# Proteins of extracellular vesicles from phloem sap of aphid-free melon plants (Cucumis melo var. momordica)

Phloem sap was collected from melon plants that had not been exposed to aphids. Extracellular vesicles were purified from the sap, and their proteins were identified and quantified by label-free LC-MS/MS. Phloem carries signalling molecules between distant organs, and it is debated whether plant extracellular vesicles take part in this long-distance communication and how they arise.

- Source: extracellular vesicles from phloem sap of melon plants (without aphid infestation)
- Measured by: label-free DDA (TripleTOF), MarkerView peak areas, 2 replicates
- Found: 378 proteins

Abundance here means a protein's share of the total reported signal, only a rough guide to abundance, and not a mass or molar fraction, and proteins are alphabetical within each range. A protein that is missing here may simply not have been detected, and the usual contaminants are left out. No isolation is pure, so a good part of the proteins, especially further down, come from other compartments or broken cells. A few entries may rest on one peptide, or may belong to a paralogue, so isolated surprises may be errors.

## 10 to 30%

| Symbol | Name |
| --- | --- |
| LOC103486830 | 14 kDa zinc-binding protein |
| LOC127150807 | 17 kDa phloem lectin |

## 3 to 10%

| Gene name | Description |
| --- | --- |
| E5676_scaffold202G001050 | Fructose-bisphosphate aldolase |
| E6C27_scaffold511G00720 | Phosphoglycerate kinase |
| LOC103499081 | Uncharacterized protein LOC103499081 |
| LOC103499442 | Lectin-like |
| LOC103503411 | Lectin-like |

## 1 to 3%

| Symbol | Protein |
| --- | --- |
| E5676_scaffold202G002010 | Cysteine proteinase inhibitor 1 |
| E5676_scaffold202G002130 | Iron-sulfur binding oxidoreductase |
| E5676_scaffold302G00020 | Dimeric phloem specific lectin PP2 |
| E5676_scaffold352G003660 | monodehydroascorbate reductase (NADH) |
| E5676_scaffold519G00100 | Elongation factor 2-like |
| E5676_scaffold529G00270 | mannosyl-glycoprotein endo-beta-N-acetylglucosaminidase |
| E6C27_scaffold501G00800 | adenine phosphoribosyltransferase |
| LOC103498965 | Uncharacterized protein LOC103498965 |

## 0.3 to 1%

| Symbol | Name |
| --- | --- |
| E5676_scaffold139G001220 | 26S proteasome non-ATPase regulatory subunit 13-like protein A |
| E5676_scaffold202G001150 | monodehydroascorbate reductase (NADH) |
| E5676_scaffold255G006420 | Lactoylglutathione lyase |
| E5676_scaffold266G001150 | Agglutinin domain-containing protein |
| E5676_scaffold3734G00180 | Ubiquitin-NEDD8-like protein RUB1 |
| E5676_scaffold434G001230 | Protease inhibitor protein |
| E5676_scaffold434G002600 | Glutathione reductase |
| E5676_scaffold655G001190 | soluble epoxide hydrolase |
| E5676_scaffold832G001300 | Glycosyltransferase |
| E5676_scaffold84664G00850 | 4-hydroxy-4-methyl-2-oxoglutarate aldolase |
| E6C27_scaffold110G00560 | Proteasome subunit alpha type |
| E6C27_scaffold485G00730 | 12-oxophytodienoate reductase 2-like |
| E6C27_scaffold501G001880 | Protein SIEVE ELEMENT OCCLUSION B |
| E6C27_scaffold529G00310 | Cysteine proteinase inhibitor 5-like |
| E6C27_scaffold82G005560 | Proteasome subunit alpha type |
| EIF6 | Eukaryotic translation initiation factor 6 |
| Lec26 | 26 kDa phloem lectin |
| LOC103491902 | MLP-like protein 329 |
| LOC103491911 | MLP-like protein 328 |
| LOC103495460 | Lectin-like |
| LOC103495826 | Cysteine synthase |
| LOC103496813 | UTP--glucose-1-phosphate uridylyltransferase |
| LOC103500816 | Cell division cycle protein 48 homolog |

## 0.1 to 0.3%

| Gene name | Description |
| --- | --- |
| A0A1S3AYE9 |  |
| E5676_scaffold106G00830 | Peptidyl-prolyl cis-trans isomerase |
| E5676_scaffold157G00360 | MLP-like protein 329 |
| E5676_scaffold169G002140 | 6-phosphogluconate dehydrogenase, decarboxylating |
| E5676_scaffold16G003320 | Superoxide dismutase [Cu-Zn] |
| E5676_scaffold275G00690 | Serine hydroxymethyltransferase |
| E5676_scaffold291G00140 | Nucleoside diphosphate kinase |
| E5676_scaffold306G001660 | Phloem filament protein |
| E5676_scaffold347G00420 | Clavaminate synthase-like protein |
| E5676_scaffold350G00730 | Aspartyl aminopeptidase isoform X2 |
| E5676_scaffold426G00420 | phosphoglucomutase (alpha-D-glucose-1,6-bisphosphate-dependent) |
| E5676_scaffold488G00850 | Lipoxygenase |
| E5676_scaffold488G00880 | Lipoxygenase |
| E5676_scaffold500G00110 | Heat shock cognate 70 kDa protein 2 |
| E5676_scaffold500G00730 | Aldo-keto reductase family 4 member C9-like |
| E5676_scaffold546G00410 | Leucine aminopeptidase 1-like |
| E5676_scaffold836G00250 | Cystatin Hv-CPI6 |
| E6C27_scaffold171G00480 | Malate dehydrogenase |
| E6C27_scaffold243G004420 | shikimate dehydrogenase (NADP(+)) |
| E6C27_scaffold274G004550 | Aldose 1-epimerase |
| E6C27_scaffold30G001740 | Aldo-keto reductase family 4 member C9-like |
| E6C27_scaffold385G00600 | Lipoxygenase |
| E6C27_scaffold385G00640 | Lipoxygenase |
| E6C27_scaffold64G001300 | protein-disulfide reductase |
| E6C27_scaffold82G001000 | Carboxylesterase 15 |
| E6C27_scaffold82G003800 | Malic enzyme |
| E6C27_scaffold82G006250 | Serpin-ZX |
| LOC103485582 | Clathrin heavy chain |
| LOC103486035 | Triosephosphate isomerase, cytosolic isoform X2 |
| LOC103486121 | Glucose-6-phosphate 1-dehydrogenase |
| LOC103487924 | Serpin-ZX |
| LOC103488170 | Malic enzyme |
| LOC103490922 | Hsp70-Hsp90 organizing protein 3-like |
| LOC103491919 | MLP-like protein 329 |
| LOC103492174 | Mannosylglycoprotein endo-beta-mannosidase isoform X1 |
| LOC103495819 | Microtubule-associated protein 70-2-like |
| LOC103497220 | L-ascorbate peroxidase |
| LOC103498830 | inorganic diphosphatase |
| LOC103502658 | Thioredoxin H1-like isoform X1 |
| PLDa2 | Phospholipase D |

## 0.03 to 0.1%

| Gene | Protein name |
| --- | --- |
| 103492101 | Uncharacterized protein |
| A0A1S4DXS2 |  |
| E5676_scaffold1212G00510 | Proteasome subunit alpha type |
| E5676_scaffold134G001220 | Eukaryotic translation initiation factor 5A |
| E5676_scaffold15G00290 | GTP-binding nuclear protein |
| E5676_scaffold169G001790 | Ultraviolet-B receptor UVR8 |
| E5676_scaffold16G004570 | Pyrrolidone-carboxylate peptidase 1 |
| E5676_scaffold16G00640 | Cysteine proteinase inhibitor |
| E5676_scaffold178G00400 | Obg-like ATPase 1 |
| E5676_scaffold18G001000 | Elongation factor 1-gamma-like |
| E5676_scaffold18G001010 | Elongation factor 1-gamma-like |
| E5676_scaffold1932G00140 | non-specific serine/threonine protein kinase |
| E5676_scaffold202G00980 | phosphopyruvate hydratase |
| E5676_scaffold216G001780 | Protein SIEVE ELEMENT OCCLUSION B-like |
| E5676_scaffold21G00490 | UDP-glucose 4,6-dehydratase |
| E5676_scaffold26G00100 | UDP-glucuronate decarboxylase |
| E5676_scaffold287G00490 | 2,3-bisphosphoglycerate-independent phosphoglycerate mutase |
| E5676_scaffold29G00930 | glucose-6-phosphate 1-epimerase |
| E5676_scaffold347G001030 | RNA helicase |
| E5676_scaffold347G001350 | Proteasome subunit alpha type |
| E5676_scaffold347G001870 | V-type proton ATPase catalytic subunit A |
| E5676_scaffold352G001270 | Universal stress protein PHOS32-like |
| E5676_scaffold352G006980 | 5-methyltetrahydropteroyltriglutamate--homocysteine S-methyltransferase |
| E5676_scaffold352G007020 | Beta-glucosidase 24-like isoform X1 |
| E5676_scaffold35G002200 | Caffeoyl-CoA O-methyltransferase |
| E5676_scaffold35G002960 | Cysteine proteinase inhibitor |
| E5676_scaffold384G002670 | Proteasome subunit alpha type |
| E5676_scaffold434G00590 | Proteasome subunit beta |
| E5676_scaffold434G00820 | Stem-specific protein TSJT1 |
| E5676_scaffold451G002180 | mannose-6-phosphate isomerase |
| E5676_scaffold455G005450 | rhamnogalacturonan endolyase |
| E5676_scaffold455G006240 | Aspartate aminotransferase |
| E5676_scaffold48614G00010 | Cysteine proteinase inhibitor 5-like |
| E5676_scaffold500G00720 | Aldo-keto reductase family 4 member C9-like |
| E5676_scaffold615G00120 | E1 ubiquitin-activating enzyme |
| E5676_scaffold629G001000 | Guanine nucleotide-binding protein subunit beta-like protein |
| E5676_scaffold680G00910 | Putative cinnamyl alcohol dehydrogenase 9 |
| E5676_scaffold772G00190 | Malate dehydrogenase |
| E5676_scaffold84G00450 | Proteasome subunit beta |
| E5GCK3 | Annexin |
| E6C27_scaffold255G00600 | Peptidase_S9 domain-containing protein |
| E6C27_scaffold46G003230 | Aldo-keto reductase 4 |
| E6C27_scaffold54G00230 | DUF89 domain-containing protein |
| E6C27_scaffold82G003360 | Proteasome subunit beta |
| E6C27_scaffold82G00430 | Proteasome subunit beta |
| LOC103482989 | Probable 6-phosphogluconolactonase |
| LOC103483677 | Acireductone dioxygenase |
| LOC103484595 | Pectinesterase |
| LOC103485986 | Superoxide dismutase [Cu-Zn] |
| LOC103486656 | Ubiquitin-conjugating enzyme E2 variant 1C isoform X1 |
| LOC103487295 | Kirola-like |
| LOC103487962 | Glucose-6-phosphate isomerase |
| LOC103488283 | GTP-binding nuclear protein |
| LOC103489268 | Ubiquitin receptor RAD23 |
| LOC103489497 | Annexin-like protein RJ4 |
| LOC103490144 | Ubiquitin thioesterase OTU |
| LOC103490638 | Thioredoxin reductase |
| LOC103491562 | Peroxidase |
| LOC103492431 | 5-methyltetrahydropteroyltriglutamate--homocysteine S-methyltransferase |
| LOC103493104 | UDP-glucose 4-epimerase |
| LOC103494563 | Nuclear transport factor 2B-like |
| LOC103497173 | E2 ubiquitin-conjugating enzyme |
| LOC103498170 | Heat shock cognate 70 kDa protein 2-like |
| LOC103499671 | Glycine-rich RNA-binding protein 1-like |
| LOC103500572 | Heat shock 70 kDa protein 15-like |

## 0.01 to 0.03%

| Symbol | Description |
| --- | --- |
| Cuc m2 | Profilin |
| E5676_scaffold1017G00590 | Ubiquitin carboxyl-terminal hydrolase |
| E5676_scaffold110G00950 | Universal stress protein PHOS32-like |
| E5676_scaffold1230G00390 | Actin 7 isoform 1 |
| E5676_scaffold1369G00200 | Eukaryotic translation initiation factor 5A |
| E5676_scaffold13G002310 | 7-deoxyloganetin glucosyltransferase-like |
| E5676_scaffold201G00180 | Fimbrin-5 |
| E5676_scaffold209G001090 | Translationally-controlled tumor protein homolog |
| E5676_scaffold21G00850 | Protein DJ-1-like protein A-like |
| E5676_scaffold248G004490 | glyceraldehyde-3-phosphate dehydrogenase (phosphorylating) |
| E5676_scaffold248G004630 | Elongation factor 1-delta-like isoform X1 |
| E5676_scaffold250G001020 | 26S proteasome non-ATPase regulatory subunit 11-like protein |
| E5676_scaffold255G001160 | Proteasome subunit alpha type |
| E5676_scaffold255G006940 | NAD(P)H dehydrogenase (quinone) |
| E5676_scaffold257G00590 | 5-methyltetrahydropteroyltriglutamate--homocysteine S-methyltransferase |
| E5676_scaffold261G00070 | Receptor-like protein kinase FERONIA |
| E5676_scaffold275G00860 | Adenosylhomocysteinase |
| E5676_scaffold285G00120 | NADH-cytochrome b5 reductase |
| E5676_scaffold285G00820 | Metallophos domain-containing protein |
| E5676_scaffold293G00160 | Actin-97-like |
| E5676_scaffold299G002020 | 26S proteasome non-ATPase regulatory subunit 12-like protein A |
| E5676_scaffold302G00380 | Proteasome subunit alpha type |
| E5676_scaffold3037G00220 | Vacuolar proton pump subunit B |
| E5676_scaffold314G00370 | E3 ubiquitin ligase BIG BROTHER-related-like |
| E5676_scaffold333G00850 | Basic leucine zipper and W2 domain-containing protein 2-like |
| E5676_scaffold347G00750 | Ubiquitin carboxyl-terminal hydrolase |
| E5676_scaffold352G005270 | Activator of 90 kDa heat shock protein ATPase-like protein 1 |
| E5676_scaffold360G00530 | Adenosine kinase |
| E5676_scaffold376G001670 | UDP-glucose 4-epimerase |
| E5676_scaffold409G001460 | Alpha-soluble NSF attachment protein 2 |
| E5676_scaffold411G001820 | Stachyose synthase |
| E5676_scaffold434G001250 | Protease inhibitor protein |
| E5676_scaffold434G003970 | Proteasome subunit beta |
| E5676_scaffold443G001090 | Superoxide dismutase copper chaperone |
| E5676_scaffold459G00020 | TolB protein-related isoform 1 |
| E5676_scaffold488G00920 | Lipoxygenase |
| E5676_scaffold75441G00020 | V-type proton ATPase subunit C |
| E5676_scaffold83G00760 | non-specific serine/threonine protein kinase |
| E5676_scaffold859G00280 | peroxidase |
| E5676_scaffold98G00040 | Cystatin |
| E5676_scaffold98G003340 | UDP-glucuronate decarboxylase |
| E5GC94 | fructokinase |
| E5GCP0 | Actin depolymerizing factor-like protein |
| E5GCR5 | Phloem filament protein |
| E6C27_scaffold120G00340 | UDP-N-acetylglucosamine diphosphorylase 2-like |
| E6C27_scaffold131G001020 | Proteasome subunit beta |
| E6C27_scaffold1484G00050 | glucose-6-phosphate 1-epimerase |
| E6C27_scaffold321G00170 | Glutathione S-transferase DHAR2-like |
| E6C27_scaffold344G00610 | histidine kinase |
| E6C27_scaffold385G001030 | 26S protease regulatory subunit 6A-like protein isoform X1 |
| E6C27_scaffold497G00220 | Histone H2A |
| E6C27_scaffold88G00350 | UDP-glucuronate decarboxylase |
| LOC103485524 | Nuclear transport factor 2 |
| LOC103486577 | Fructose-bisphosphate aldolase |
| LOC103487224 | isopentenyl-diphosphate Delta-isomerase |
| LOC103488008 | Thioredoxin H-type 1 |
| LOC103490319 | Uncharacterized protein LOC103490319 isoform X3 |
| LOC103492954 | E2 ubiquitin-conjugating enzyme |
| LOC103493300 | Cullin-associated NEDD8-dissociated protein 1 |
| LOC103498063 | 2-oxoglutarate-Fe(II) type oxidoreductase hxnY isoform X1 |
| LOC103502084 | Triosephosphate isomerase, cytosolic-like |
| LOC103502167 | Uncharacterized protein LOC103502167 isoform X3 |
| LOC103502447 | S-formylglutathione hydrolase |
| PLDa1 | Phospholipase D |

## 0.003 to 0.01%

| Gene | Protein name |
| --- | --- |
| E5676_scaffold119G00690 | Cinnamoyl-CoA reductase 1 |
| E5676_scaffold13G004370 | Protein usf |
| E5676_scaffold14G00810 | Elongation factor 1-gamma-like |
| E5676_scaffold150G00220 | 26S proteasome non-ATPase regulatory subunit 2 homolog |
| E5676_scaffold1932G00070 | Eukaryotic translation initiation factor 5A |
| E5676_scaffold202G00760 | Threonine dehydratase |
| E5676_scaffold209G001190 | Acylpyruvase FAHD1 |
| E5676_scaffold21G003960 | Dynamin-related protein 5A |
| E5676_scaffold248G001550 | UDP-arabinopyranose mutase |
| E5676_scaffold250G00520 | Histone H4 |
| E5676_scaffold255G006260 | Pyridoxal phosphate homeostasis protein |
| E5676_scaffold255G007300 | Bifunctional epoxide hydrolase 2-like |
| E5676_scaffold255G007340 | Clathrin light chain |
| E5676_scaffold32G00180 | GPI inositol-deacylase PGAP1-like protein |
| E5676_scaffold332G00590 | 3-hydroxyisobutyrate dehydrogenase-like 1 |
| E5676_scaffold352G002590 | Adenosine kinase |
| E5676_scaffold352G007670 | RING-type E3 ubiquitin transferase |
| E5676_scaffold352G00940 | 26S proteasome non-ATPase regulatory subunit 7-like protein A |
| E5676_scaffold411G00330 | glutathione transferase |
| E5676_scaffold411G00510 | Co-chaperone protein p23 |
| E5676_scaffold434G001760 | dCTP pyrophosphatase 1 |
| E5676_scaffold434G001770 | Glycolipid transfer protein 1 |
| E5676_scaffold434G005300 | Jasmonic acid-amido synthetase JAR1 |
| E5676_scaffold443G001330 | Putative calcium-binding protein CML13 |
| E5676_scaffold443G00240 | 4-hydroxy-4-methyl-2-oxoglutarate aldolase |
| E5676_scaffold455G001020 | Inositol-1-monophosphatase |
| E5676_scaffold455G002620 | N-carbamoylputrescine amidase |
| E5676_scaffold456G001340 | PITH domain-containing protein |
| E5676_scaffold46G00150 | Importin subunit alpha |
| E5676_scaffold472G00060 | 26S proteasome non-ATPase regulatory subunit 1 homolog |
| E5676_scaffold475G002050 | Copper transport protein ATX1-like |
| E5676_scaffold475G00830 | Serine/threonine-protein phosphatase 2A 65 kDa regulatory subunit A beta isoform |
| E5676_scaffold500G001010 | Proteasome subunit alpha type |
| E5676_scaffold571G00380 | DNA sliding clamp PCNA |
| E5676_scaffold609G00930 | Lactoylglutathione lyase |
| E5676_scaffold648G00880 | glycine--tRNA ligase |
| E5676_scaffold6571G00050 | Protein CDI |
| E5676_scaffold68G00120 | 21.7 kDa class VI heat shock protein |
| E5676_scaffold68G00590 | NAD(P)H dehydrogenase (quinone) |
| E5676_scaffold710G00110 | 3-deoxy-8-phosphooctulonate synthase |
| E5676_scaffold767G00900 | Methylenetetrahydrofolate reductase |
| E5676_scaffold83G001230 | Proteinase inhibitor I25, cystatin |
| E5676_scaffold871G00180 | Isocitrate dehydrogenase [NADP] |
| E5676_scaffold886G00180 | non-specific serine/threonine protein kinase |
| E5GCR2 | L-galactose dehydrogenase |
| E6C27_scaffold17G001050 | Phosphomannomutase |
| E6C27_scaffold181G00740 | Calmodulin-7-like |
| E6C27_scaffold274G00890 | protein-L-isoaspartate(D-aspartate) O-methyltransferase |
| E6C27_scaffold44G002700 | Oxalate--CoA ligase |
| E6C27_scaffold74G002620 | 26S proteasome non-ATPase regulatory subunit 8-like protein A |
| E6C27_scaffold761G00410 | Heat shock cognate protein 80 |
| E6C27_scaffold82G001580 | SKP1-like protein |
| E6C27_scaffold82G00460 | Mitogen-activated protein kinase |
| E6C27_scaffold82G005420 | 26S protease regulatory subunit S10B-like protein B-like |
| LOC103482965 | Uncharacterized protein LOC103482965 isoform X1 |
| LOC103483000 | NPL4-like protein 1 |
| LOC103484419 | Cyclic phosphodiesterase-like |
| LOC103485760 | Guanosine nucleotide diphosphate dissociation inhibitor |
| LOC103485969 | Ricin B-like lectin R40G3 isoform X2 |
| LOC103486919 | Beta-glucosidase 12-like |
| LOC103488326 | Protein MEMO1 |
| LOC103488999 | Pyroglutamyl-peptidase I |
| LOC103490341 | NADP-dependent D-sorbitol-6-phosphate dehydrogenase-like |
| LOC103491595 | ubiquitinyl hydrolase 1 |
| LOC103496384 | low-specificity L-threonine aldolase |
| LOC103496764 | hydroxyacylglutathione hydrolase |
| LOC103497637 | 3-hydroxyisobutyryl-CoA hydrolase |
| LOC103498931 | S-(hydroxymethyl)glutathione dehydrogenase |
| LOC103499019 | Probable 26S proteasome non-ATPase regulatory subunit 3 |
| LOC103501640 | Actin-depolymerizing factor 2 isoform X1 |
| LOC103501677 | Leucine aminopeptidase |
| LOC103503394 | Ubiquitin-fold modifier 1 |

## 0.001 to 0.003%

| Gene name | Protein name |
| --- | --- |
| 103485286 | 3'(2'),5'-bisphosphate nucleotidase |
| 6E04 | 14-3-3-like protein |
| A0A2U8T4Y2 | Ribulose bisphosphate carboxylase large chain |
| E5676_scaffold127G00350 | Ubiquitin-conjugating enzyme E2-17 kDa |
| E5676_scaffold13G001970 | peptidylprolyl isomerase |
| E5676_scaffold16G002450 | cytidine deaminase |
| E5676_scaffold16G002830 | arginine--tRNA ligase |
| E5676_scaffold16G004100 | Translationally-controlled tumor protein homolog |
| E5676_scaffold1704G00050 | UDP-glycosyltransferase 87A1-like |
| E5676_scaffold255G004590 | Cysteine proteinase COT44-like |
| E5676_scaffold25G00260 | Non-haem dioxygenase N-terminal domain-containing protein |
| E5676_scaffold275G00200 | Late embryogenesis abundant protein, LEA-14 |
| E5676_scaffold285G00500 | Triphosphate tunel metalloenzyme 3-like |
| E5676_scaffold306G001740 | Phloem filament protein |
| E5676_scaffold352G006550 | V-type proton ATPase subunit H |
| E5676_scaffold3607G00100 | Glutaredoxin-dependent peroxiredoxin |
| E5676_scaffold376G001580 | UPF0160 protein-like |
| E5676_scaffold386G001070 | Protein SGT1 homolog |
| E5676_scaffold401G00030 | Protein EXPORTIN 1A |
| E5676_scaffold453G00730 | Histidine--tRNA ligase, cytoplasmic |
| E5676_scaffold456G001400 | GDP-mannose 3,5-epimerase 2 |
| E5676_scaffold523G00130 | Pyrroline-5-carboxylate reductase |
| E5676_scaffold637G00140 | 14-3-3 protein |
| E5676_scaffold76G00430 | serine--tRNA ligase |
| E5676_scaffold808G00900 | 2-methylene-furan-3-one reductase-like |
| E5676_scaffold83G001140 | Cysteine proteinase inhibitor A-like |
| E5676_scaffold892G00480 | Protein CLP1 homolog |
| E5676_scaffold986G00390 | Inosine-5'-monophosphate dehydrogenase |
| E5GBW6 | 26S proteasome regulatory subunit RPN7 |
| E6C27_scaffold1167G00100 | Probable quinone oxidoreductase |
| E6C27_scaffold1593G00010 | UPF0664 stress-induced protein C29B12.11c |
| E6C27_scaffold285G003350 | MO25-like protein |
| E6C27_scaffold36G00460 | 26S proteasome regulatory subunit 4-like protein B-like |
| E6C27_scaffold46G004700 | LanC-like protein GCL1 |
| E6C27_scaffold501G001250 | PITH domain-containing protein 1 |
| E6C27_scaffold501G00830 | RING-type E3 ubiquitin transferase |
| E6C27_scaffold50G00650 | Appr-1-p processing enzyme family protein |
| E6C27_scaffold65G007970 | peptidylprolyl isomerase |
| E6C27_scaffold74G00690 | E2 ubiquitin-conjugating enzyme |
| LOC103486723 | ubiquitinyl hydrolase 1 |
| LOC103490819 | Haloacid dehalogenase-like hydrolase domain-containing protein Sgpp |
| LOC103492462 | Short-chain dehydrogenase/reductase |
| LOC103493500 | GDP-L-fucose synthase |
| LOC103493812 | Catalase |
| LOC103493941 | aminobutyraldehyde dehydrogenase |
| LOC103494264 | (DL)-glycerol-3-phosphatase 2 |
| LOC103497625 | Uncharacterized protein LOC103497625 isoform X1 |
| LOC103499680 | Phenylcoumaran benzylic ether reductase POP1-like |
| LOC103500863 | Pyruvate kinase |

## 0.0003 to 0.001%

| Gene name | Protein name |
| --- | --- |
| 103488509 | histidinol dehydrogenase |
| A0A1S3BN41 |  |
| E5676_scaffold119G001120 | Retrotransposon gag protein |
| E5676_scaffold134G001870 | Omega-amidase |
| E5676_scaffold182G00470 | Molybdopterin synthase catalytic subunit |
| E5676_scaffold184G00620 | Importin beta-like SAD2 |
| E5676_scaffold216G001850 | Protein SIEVE ELEMENT OCCLUSION B-like |
| E5676_scaffold248G004260 | Programmed cell death protein 4-like |
| E5676_scaffold376G001930 | Uncharacterized protein |
| E5676_scaffold376G00220 | Probable 6-phosphogluconolactonase |
| E5676_scaffold434G002470 | Probable voltage-gated potassium channel subunit beta |
| E5676_scaffold434G004570 | Pre-mRNA cleavage factor Im 25 kDa subunit |
| E5676_scaffold455G003500 | Quinone oxidoreductase PIG3-like |
| E5676_scaffold480G00210 | Coatomer subunit zeta |
| E5676_scaffold500G001250 | Proteasome inhibitor |
| E5676_scaffold606G00850 | Coatomer subunit beta |
| E5676_scaffold629G001140 | Actin-interacting protein 1-2 |
| E5676_scaffold655G00070 | Costars family protein |
| E5676_scaffold83G001370 | TBCC domain-containing protein 1 |
| E5676_scaffold863G00240 | Glyoxylate/succinic semialdehyde reductase 2 |
| E5GBJ6 | Alcohol dehydrogenase |
| E6C27_scaffold110G001140 | Protein PHLOEM PROTEIN 2-LIKE A9-like |
| E6C27_scaffold191G001290 | Coatomer subunit gamma |
| E6C27_scaffold231G00150 | Peroxidase |
| E6C27_scaffold501G001220 | UPF0587 protein C1orf123-like protein |
| E6C27_scaffold501G00280 | Calcium-binding protein CML10 |
| LOC103482738 | Glutathione peroxidase |
| LOC103483863 | soluble epoxide hydrolase |
| LOC103483903 | Galactokinase |
| LOC103487423 | galactinol--sucrose galactosyltransferase |
| LOC103494789 | Protein DJ-1 homolog D |
| LOC103495808 | 7,8-dihydroneopterin aldolase |
| LOC103497998 | Protein phosphatase 1 regulatory inhibitor subunit PPP1R7 homolog |
| LOC103498333 | inositol oxygenase |
| LOC103499244 | MOB kinase activator-like 1A isoform X2 |
| LOC103499469 | Protein transport protein Sec24-like At4g32640 |
| LOC103501340 | RNA helicase |
| PFP-ALPHA | Pyrophosphate--fructose 6-phosphate 1-phosphotransferase subunit alpha |

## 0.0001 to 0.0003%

| Id | Name |
| --- | --- |
| E5676_scaffold134G003550 | 26S proteasome non-ATPase regulatory subunit 14-like protein |
| E5676_scaffold139G00570 | Vacuolar protein sorting-associated protein 35 |
| E5676_scaffold266G00450 | Vestitone reductase-like |
| E5676_scaffold347G002200 | glyoxylate reductase (NADP(+)) |
| E5676_scaffold376G00360 | Importin subunit beta-1 |
| E5GBL0 | Ribonuclease |
| E6C27_scaffold430G001360 | Acetyl-CoA acetyltransferase, cytosolic 1 |
| E6C27_scaffold46G003320 | isoleucine--tRNA ligase |
| E6C27_scaffold82G002460 | RNA helicase |
| LOC103492840 | glutathione transferase |

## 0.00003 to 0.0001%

| Gene name | Protein name |
| --- | --- |
| E5676_scaffold299G001960 | Adenylyl cyclase-associated protein |
| E5676_scaffold480G00370 | Chlorophyll a-b binding protein, chloroplastic |

The most abundant proteins include several phloem lectins, among them PP2-type lectins, along with a 14 kDa zinc-binding protein. These are typical of cucurbit phloem sap, and SIEVE ELEMENT OCCLUSION B, a sieve-element protein, is also detected. Proteasome alpha subunits, 26S regulatory subunits and CDC48 appear in the list, but vesicle preparations from sap may also carry along abundant soluble sap proteins. Values are percentages of the total normalised signal in the sample, not absolute amounts.